**APZ42_024300 – RNA helicase, Daphnia magna**

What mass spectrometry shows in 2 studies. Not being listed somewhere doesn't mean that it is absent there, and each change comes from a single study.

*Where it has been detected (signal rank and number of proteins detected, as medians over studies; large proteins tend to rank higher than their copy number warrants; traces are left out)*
gut [no. 600 of 5000 (1 study)]
whole organism [no. 600 of 2300 (1 study)]
whole body [no. 1000 of 4400 (1 study)]